# Arabidopsis thaliana NAD(P)-binding Rossmann-fold superfamily protein (At4g00560)

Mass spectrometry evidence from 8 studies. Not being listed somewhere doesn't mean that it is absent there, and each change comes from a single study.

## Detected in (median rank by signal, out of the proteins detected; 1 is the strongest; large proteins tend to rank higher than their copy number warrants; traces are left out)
  whole plant: rank 4500 of 7600 (2 studies, 3000 to 5900)
  seedling: rank 4000 of 5800 (3 studies, 2700 to 4500)
  seed: rank 5200 of 7800 (1 study)

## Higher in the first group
  Arabidopsis thaliana plants | carbon starvation vs control with carbon, in atg7 knockout | quantified only in atg7 carbon starvation (n=4)

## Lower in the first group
  leaves of mature rosette of Arabidopsis thaliana | ciaf1-1 mutant vs wild type Col-0 | 1.5× (n=2)
  whole seedlings of Arabidopsis thaliana Col-0 grown 3 days in the dark | 72 h white light vs 0 h (etiolated) | 3.1× (n=3)
  Arabidopsis thaliana plants | carbon starvation vs control with carbon, in atg8 nine-gene mutant | 2.4× (n=4)
  Arabidopsis thaliana plants | nitrogen starvation vs control with nitrogen, in atg8 nine-gene mutant | 1.9× (n=4)